== garP – Probable galactarate/D-glucarate transporter GarP, Escherichia coli [P0AA80] ==

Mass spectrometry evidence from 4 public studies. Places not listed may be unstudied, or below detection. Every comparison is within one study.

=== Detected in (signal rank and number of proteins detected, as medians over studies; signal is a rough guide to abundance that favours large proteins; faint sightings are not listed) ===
• biofilm	rank 1400 of 2400 (1 study)

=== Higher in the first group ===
• Escherichia coli BW25113 cultures carrying the pMW118 vector | ssrA deletion vs wild type, both with pMW118 vector | quantified only in ΔssrA (n=3)

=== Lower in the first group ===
• Escherichia coli ATCC 25922 grown to early stationary phase in Mueller-Hinton broth | nitroxoline-resistant mutant M1 vs wild type | 2.4× (n=4)
• Escherichia coli ATCC 25922 grown to early stationary phase in Mueller-Hinton broth | nitroxoline-resistant mutant M7 vs wild type | 3× (n=4)

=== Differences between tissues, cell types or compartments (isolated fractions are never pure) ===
• Escherichia coli K-12 MG1655 cells grown in LB to early stationary phase | Tris/Triton X-100-soluble fraction vs Tris-soluble fraction | quantified only in Triton-soluble (n=3)